BT_0816, DoxX-like protein in Bacteroides thetaiotaomicron

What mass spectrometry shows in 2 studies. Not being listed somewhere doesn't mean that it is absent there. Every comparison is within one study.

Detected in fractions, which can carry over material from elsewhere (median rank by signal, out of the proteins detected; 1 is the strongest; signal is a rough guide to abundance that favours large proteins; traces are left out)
* cultured cells, membranes	no. 830 of 3200 (1 study)

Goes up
* Bacteroides thetaiotaomicron VPI-5482 cultures in minimal medium | egg-white protein vs glucose as sole carbon source | quantified only in Egg white (n=3)
* Bacteroides thetaiotaomicron VPI-5482 cultures in minimal medium | mucin vs glucose as sole carbon source | quantified only in Mucin (n=3)
* Bacteroides thetaiotaomicron VPI-5482 cultures in minimal medium | soy protein vs glucose as sole carbon source | quantified only in Soy protein (n=3)